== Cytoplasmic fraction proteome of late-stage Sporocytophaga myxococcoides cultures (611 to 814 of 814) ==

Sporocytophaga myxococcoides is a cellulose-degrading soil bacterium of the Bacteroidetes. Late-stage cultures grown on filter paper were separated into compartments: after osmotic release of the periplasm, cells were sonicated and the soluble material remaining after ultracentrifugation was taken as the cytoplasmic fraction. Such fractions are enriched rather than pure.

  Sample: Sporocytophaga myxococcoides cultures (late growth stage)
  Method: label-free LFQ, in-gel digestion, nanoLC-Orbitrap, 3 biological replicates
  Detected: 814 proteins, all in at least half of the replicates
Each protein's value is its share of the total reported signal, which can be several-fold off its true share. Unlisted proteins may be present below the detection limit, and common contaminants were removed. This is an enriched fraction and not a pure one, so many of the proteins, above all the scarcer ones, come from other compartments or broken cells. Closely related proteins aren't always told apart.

611. MYP_3555 – Contractile injection system tube protein N-terminal domain-containing protein [97 ppm]
612. MYP_211 – HtrA protease/chaperone protein [96 ppm]
613. MYP_1908 – Aldo/keto reductase [96 ppm]
614. MYP_59 – VWA domain-containing protein [96 ppm]
615. MYP_4130 – Gas vesicle protein [95 ppm, detected in 2 of 3]
616. MYP_1076 – Glyoxalase family protein [95 ppm]
617. MYP_3690 – Alpha,alpha-trehalose-phosphate synthase [94 ppm]
618. MYP_3875 – Alcohol dehydrogenase zinc-binding domain-containing protein [94 ppm]
619. MYP_4429 – DUF1802 family protein [93 ppm, detected in 2 of 3]
620. MYP_1770 – Probable ATP-binding protein YbiT [93 ppm, detected in 2 of 3]
621. MYP_1187 – DNA polymerase IV [92 ppm]
622. ychF – Ribosome-binding ATPase YchF [92 ppm]
623. murD – UDP-N-acetylmuramoylalanine--D-glutamate ligase [92 ppm]
624. fcl – GDP-L-fucose synthase [92 ppm]
625. MYP_4851 – Gingipain domain-containing protein [92 ppm, detected in 2 of 3]
626. MYP_3835 – Thioredoxin domain-containing protein [90 ppm]
627. kdsB – 3-deoxy-manno-octulosonate cytidylyltransferase [90 ppm]
628. MYP_1641 – Ribonuclease G [90 ppm]
629. MYP_1132 – L-glutamate gamma-semialdehyde dehydrogenase [88 ppm, detected in 2 of 3]
630. MYP_485 – Sensory/regulatory protein RpfC [88 ppm, detected in 2 of 3]
631. MYP_1091 – RNA polymerase sigma54 factor [87 ppm, detected in 2 of 3]
632. MYP_4546 – Uncharacterized protein [87 ppm]
633. rpsR – Small ribosomal subunit protein bS18 [87 ppm]
634. MYP_1839 – Uncharacterized protein [87 ppm, detected in 2 of 3]
635. MYP_937 – Gliding motility-like protein [85 ppm]
636. MYP_911 – TIGR01777 family protein [84 ppm]
637. MYP_434 – RND transporter [83 ppm, detected in 2 of 3]
638. MYP_4328 – Shikimate dehydrogenase substrate binding domain protein [83 ppm]
639. MYP_4499 – MerR family transcriptional regulator [81 ppm]
640. MYP_967 – Gliding motility-like protein [81 ppm]
641. MYP_3412 – DNA-binding protein [80 ppm]
642. lpxD – UDP-3-O-acylglucosamine N-acyltransferase [80 ppm]
643. MYP_2252 – Uncharacterized protein [79 ppm]
644. MYP_2331 – FOG protein containing PKD repeat [79 ppm, detected in 2 of 3]
645. MYP_3796 – alanine dehydrogenase [78 ppm]
646. murF – UDP-N-acetylmuramoyl-tripeptide--D-alanyl-D-alanine ligase [78 ppm]
647. MYP_11 – GH3 auxin-responsive promoter [78 ppm, detected in 2 of 3]
648. MYP_3553 – Conserved hypothetical phage tail region protein [78 ppm]
649. MYP_2678 – Alginate export domain-containing protein [78 ppm]
650. MYP_2182 – Polysaccharide chain length determinant N-terminal domain-containing protein [77 ppm, detected in 2 of 3]
651. MYP_436 – HlyD family multidrug resistance protein [77 ppm]
652. MYP_621 – DNA polymerase III subunit epsilon [77 ppm]
653. MYP_4846 – WD-40-like repeat-containing protein [77 ppm]
654. MYP_522 – Pyridoxal phosphate homeostasis protein [77 ppm]
655. MYP_4749 – Cytochrome C [76 ppm]
656. mltG – Endolytic murein transglycosylase [76 ppm]
657. MYP_4404 – ABC transporter ATP-binding protein [75 ppm, detected in 2 of 3]
658. MYP_2032 – starch synthase [74 ppm, detected in 2 of 3]
659. fabZ – Multifunctional fusion protein [74 ppm]
660. MYP_276 – Response regulator receiver [74 ppm]
661. MYP_547 – IMP dehydrogenase [72 ppm, detected in 2 of 3]
662. rpsQ – Small ribosomal subunit protein uS17 [70 ppm, detected in 2 of 3]
663. MYP_734 – NADH dehydrogenase subunit G [70 ppm, detected in 2 of 3]
664. MYP_3472 – Uncharacterized protein [70 ppm]
665. MYP_4006 – Biopolymer transporter ExbB [69 ppm, detected in 2 of 3]
666. MYP_1581 – Phage shock protein A [68 ppm, detected in 2 of 3]
667. MYP_4753 – Cytochrome c, mono-and diheme variant [68 ppm, detected in 2 of 3]
668. MYP_69 – Chalcone isomerase domain-containing protein [68 ppm]
669. ftsY – Signal recognition particle receptor FtsY [66 ppm]
670. MYP_4841 – AB hydrolase-1 domain-containing protein [65 ppm]
671. MYP_243 – OmpA-like domain-containing protein [65 ppm, detected in 2 of 3]
672. MYP_4967 – Glycoside hydrolase [65 ppm]
673. MYP_159 – Bacteroidetes-specific putative membrane protein [64 ppm]
674. MYP_3495 – DUF1343 domain-containing protein [63 ppm, detected in 2 of 3]
675. hppA – Putative K(+)-stimulated pyrophosphate-energized sodium pump [63 ppm, detected in 2 of 3]
676. MYP_2368 – PASTA domain-containing protein [62 ppm, detected in 2 of 3]
677. MYP_1584 – Transferase [62 ppm, detected in 2 of 3]
678. dnaX – DNA polymerase III subunit gamma/tau [62 ppm, detected in 2 of 3]
679. MYP_4812 – NAD-dependent epimerase/dehydratase domain-containing protein [62 ppm, detected in 2 of 3]
680. clpX – ATP-dependent Clp protease ATP-binding subunit ClpX [61 ppm, detected in 2 of 3]
681. MYP_4777 – Mucoidy inhibitor MuiA family protein [61 ppm]
682. MYP_608 – Nucleotide-binding protein MYP_608 [61 ppm, detected in 2 of 3]
683. cysC – Adenylyl-sulfate kinase [61 ppm]
684. MYP_2517 – Serine O-acetyltransferase [60 ppm]
685. MYP_936 – Gliding motility protein [59 ppm]
686. MYP_2335 – Chromosome partitioning protein ParB [59 ppm]
687. MYP_3999 – TonB-dependent receptor plug domain-containing protein [59 ppm, detected in 2 of 3]
688. MYP_1828 – cysteine desulfurase [58 ppm, detected in 2 of 3]
689. MYP_4265 – Beta-ACP synthase [58 ppm]
690. MYP_1775 – Oxidoreductase [58 ppm]
691. MYP_1610 – Leucine-rich repeat-containing protein [57 ppm, detected in 2 of 3]
692. MYP_22 – ABC transporter permease [57 ppm]
693. MYP_4797 – 3-deoxy-D-manno-octulosonate 8-phosphate phosphatase [56 ppm, detected in 2 of 3]
694. accA – Acetyl-coenzyme A carboxylase carboxyl transferase subunit alpha [56 ppm]
695. MYP_4024 – Oxidoreductase [56 ppm]
696. ribBA – Riboflavin biosynthesis protein RibBA [55 ppm]
697. MYP_2041 – Saccharopine dehydrogenase [NAD(+), L-lysine-forming] [55 ppm, detected in 2 of 3]
698. MYP_4188 – Organic solvent tolerance-like N-terminal domain-containing protein [55 ppm, detected in 2 of 3]
699. MYP_4943 – Outer membrane protein beta-barrel domain-containing protein [53 ppm]
700. MYP_2261 – ATP-dependent RNA helicase [52 ppm]
701. mutS – DNA mismatch repair protein MutS [52 ppm, detected in 2 of 3]
702. MYP_3668 – Cation/multidrug efflux pump [52 ppm]
703. MYP_1552 – Glyceraldehyde-3-phosphate dehydrogenase [52 ppm, detected in 2 of 3]
704. purD – Phosphoribosylamine--glycine ligase [52 ppm]
705. MYP_820 – Aminotransferase class I and II [51 ppm]
706. hflX – GTPase HflX [51 ppm]
707. MYP_1753 – Retaining beta-glycosidase [51 ppm, detected in 2 of 3]
708. MYP_4413 – arginine deiminase [51 ppm]
709. MYP_1335 – 50S ribosomal protein L16 [50 ppm]
710. MYP_2000 – SPOR domain-containing protein [50 ppm, detected in 2 of 3]
711. MYP_158 – PKD-like domain-containing protein [48 ppm, detected in 2 of 3]
712. MYP_4136 – Uncharacterized protein [48 ppm]
713. rplU – Large ribosomal subunit protein bL21 [47 ppm]
714. MYP_2690 – Glycosyl transferase [47 ppm]
715. ettA – Energy-dependent translational throttle protein EttA [47 ppm]
716. MYP_265 – Cell division protein FtsK [46 ppm, detected in 2 of 3]
717. MYP_1057 – DUF72 domain-containing protein [45 ppm]
718. yidC – Membrane protein insertase YidC [45 ppm, detected in 2 of 3]
719. MYP_2134 – Cell wall-associated hydrolase [45 ppm, detected in 2 of 3]
720. MYP_919 – histidine kinase [44 ppm, detected in 2 of 3]
721. MYP_3927 – Putative glycosyl transferase, family 2 [44 ppm, detected in 2 of 3]
722. MYP_3307 – PA14 domain-containing protein [43 ppm, detected in 2 of 3]
723. rplO – Large ribosomal subunit protein uL15 [43 ppm]
724. rpmB – Large ribosomal subunit protein bL28 [43 ppm]
725. purU – Formyltetrahydrofolate deformylase [42 ppm, detected in 2 of 3]
726. MYP_558 – AAA domain-containing protein [42 ppm]
727. MYP_4204 – Aminoglycoside phosphotransferase domain-containing protein [42 ppm]
728. MYP_95 – Pseudouridylate synthase [42 ppm, detected in 2 of 3]
729. MYP_3586 – Collagenase [41 ppm, detected in 2 of 3]
730. MYP_912 – Cytokinin riboside 5'-monophosphate phosphoribohydrolase [41 ppm, detected in 2 of 3]
731. MYP_3411 – Membrane protein [41 ppm, detected in 2 of 3]
732. hisA – 1-(5-phosphoribosyl)-5-[(5-phosphoribosylamino)methylideneamino] imidazole-4-carboxamide isomerase [41 ppm, detected in 2 of 3]
733. MYP_4133 – Sec translocon accessory complex subunit YajC [40 ppm]
734. MYP_3544 – TIR domain-containing protein [40 ppm, detected in 2 of 3]
735. MYP_28 – Cell division initiation protein DivIVA [40 ppm]
736. MYP_2436 – DUF4136 domain-containing protein [40 ppm, detected in 2 of 3]
737. MYP_763 – NTE family protein rssA [40 ppm]
738. nuoB – NADH-quinone oxidoreductase subunit B [40 ppm]
739. MYP_3560 – Adhesin [39 ppm, detected in 2 of 3]
740. MYP_3534 – IgGFc-binding protein N-terminal domain-containing protein [39 ppm, detected in 2 of 3]
741. MYP_4640 – MFS transporter [38 ppm, detected in 2 of 3]
742. MYP_603 – ABC-type phosphate transporter substrate-binding component [37 ppm, detected in 2 of 3]
743. MYP_4693 – Histone H1 [36 ppm]
744. der – GTPase Der [36 ppm, detected in 2 of 3]
745. MYP_328 – ABC transporter [35 ppm, detected in 2 of 3]
746. MYP_4042 – Manganese ABC transporter ATP-binding protein [35 ppm, detected in 2 of 3]
747. ruvA – Holliday junction branch migration complex subunit RuvA [35 ppm]
748. MYP_330 – starch synthase [35 ppm]
749. MYP_1955 – Molecular chaperone Skp [35 ppm]
750. MYP_205 – Alkyl hydroperoxide reductase [34 ppm, detected in 2 of 3]
751. MYP_1799 – DUF4783 domain-containing protein [34 ppm, detected in 2 of 3]
752. MYP_1622 – TonB-dependent receptor [33 ppm, detected in 2 of 3]
753. MYP_2729 – DUF1800 domain-containing protein [33 ppm, detected in 2 of 3]
754. MYP_2912 – Bacteroidetes-specific membrane protein [33 ppm, detected in 2 of 3]
755. MYP_4238 – Nitrogen regulatory protein P-II [33 ppm, detected in 2 of 3]
756. MYP_797 – Phosphohistidine phosphatase [32 ppm]
757. MYP_4251 – 3-oxoacyl-[acyl-carrier-protein] synthase 1 [32 ppm, detected in 2 of 3]
758. MYP_940 – Glycosyltransferase [32 ppm, detected in 2 of 3]
759. MYP_622 – UDP-N-acetylmuramate:L-alanyl-gamma-D-glutamyl-meso-diaminopimelate ligase [31 ppm, detected in 2 of 3]
760. MYP_2327 – Cell division ATP-binding protein FtsE [31 ppm, detected in 2 of 3]
761. MYP_3525 – DNA topoisomerase IV subunit A [31 ppm]
762. MYP_2502 – OmpA-like domain-containing protein [31 ppm, detected in 2 of 3]
763. rpmD – Large ribosomal subunit protein uL30 [31 ppm, detected in 2 of 3]
764. mnmG – tRNA uridine 5-carboxymethylaminomethyl modification enzyme MnmG [31 ppm, detected in 2 of 3]
765. MYP_1577 – Band 7 domain-containing protein [30 ppm, detected in 2 of 3]
766. MYP_2040 – Glycosyl transferase family 2 [29 ppm, detected in 2 of 3]
767. secE – Protein translocase subunit SecE [29 ppm]
768. MYP_1514 – EF-hand domain-containing protein [29 ppm, detected in 2 of 3]
769. MYP_2852 – Luciferase-like monooxygenase [29 ppm]
770. MYP_4806 – Uncharacterized protein [29 ppm, detected in 2 of 3]
771. MYP_4750 – DUF3341 domain-containing protein [27 ppm, detected in 2 of 3]
772. MYP_319 – Transcriptional regulator [27 ppm, detected in 2 of 3]
773. MYP_3931 – Putative hemolysin secretion transport system membrane protein [27 ppm, detected in 2 of 3]
774. MYP_3867 – Outer membrane protein beta-barrel domain-containing protein [27 ppm, detected in 2 of 3]
775. MYP_1649 – UvrABC system protein A [27 ppm, detected in 2 of 3]
776. MYP_14 – LysM domain-containing protein [26 ppm, detected in 2 of 3]
777. MYP_2244 – FAD dependent oxidoreductase [26 ppm, detected in 2 of 3]
778. asnA – Aspartate--ammonia ligase [25 ppm, detected in 2 of 3]
779. MYP_943 – Integral membrane protein CcmA involved in cell shape determination [25 ppm, detected in 2 of 3]
780. MYP_4189 – TPR repeat-containing protein [25 ppm, detected in 2 of 3]
781. MYP_3392 – SAM-dependent methyltransferase [25 ppm]
782. MYP_1643 – Gliding motility protein [24 ppm, detected in 2 of 3]
783. MYP_1639 – Histone family protein DNA-binding protein [24 ppm, detected in 2 of 3]
784. MYP_964 – Peptidase M28 domain-containing protein [24 ppm]
785. MYP_4641 – Cell division trigger factor [24 ppm, detected in 2 of 3]
786. rpsS – Small ribosomal subunit protein uS19 [23 ppm]
787. MYP_1717 – ABC transporter domain-containing protein [23 ppm, detected in 2 of 3]
788. rsmI – Ribosomal RNA small subunit methyltransferase I [23 ppm]
789. MYP_1940 – Outer membrane protein beta-barrel domain-containing protein [23 ppm, detected in 2 of 3]
790. MYP_3171 – histidine kinase [22 ppm]
791. MYP_4528 – ABC transporter ATP-binding protein [21 ppm, detected in 2 of 3]
792. MYP_3486 – Oligoendopeptidase F [21 ppm, detected in 2 of 3]
793. MYP_3522 – DNA topoisomerase (ATP-hydrolyzing) [21 ppm, detected in 2 of 3]
794. MYP_4033 – Biopolymer transporter ExbD [20 ppm, detected in 2 of 3]
795. MYP_3180 – Uncharacterized protein [20 ppm, detected in 2 of 3]
796. MYP_4360 – TPM domain-containing protein [20 ppm]
797. infC – Translation initiation factor IF-3 [20 ppm, detected in 2 of 3]
798. MYP_2393 – Bacteroidetes-specific putative membrane protein [20 ppm, detected in 2 of 3]
799. dnaJ – Chaperone protein DnaJ [19 ppm, detected in 2 of 3]
800. MYP_1555 – Outer membrane protein [19 ppm]
801. MYP_2139 – Smr protein/MutS2 [18 ppm, detected in 2 of 3]
802. MYP_3429 – Beta-glycosidase-like protein [18 ppm, detected in 2 of 3]
803. rpsK – Small ribosomal subunit protein uS11 [18 ppm]
804. cas9 – CRISPR-associated endonuclease Cas9 [18 ppm, detected in 2 of 3]
805. MYP_2208 – Methionyl-tRNA formyltransferase [17 ppm, detected in 2 of 3]
806. MYP_928 – Co-chaperone DjlA N-terminal domain-containing protein [17 ppm, detected in 2 of 3]
807. MYP_4437 – Putative Co/Zn/Cd efflux system membrane fusion protein [17 ppm, detected in 2 of 3]
808. MYP_2463 – Uncharacterized protein [16 ppm, detected in 2 of 3]
809. MYP_958 – Condensin subunit ScpB [13 ppm, detected in 2 of 3]
810. rsfS – Ribosomal silencing factor RsfS [12 ppm]
811. MYP_4275 – YegS BmrU family lipid kinase [12 ppm, detected in 2 of 3]
812. MYP_3694 – Hydrolase [10 ppm]
813. MYP_67 – DUF6089 domain-containing protein [9.5 ppm, detected in 2 of 3]
814. MYP_3932 – ABC transporter ATP-binding protein [5.5 ppm, detected in 2 of 3]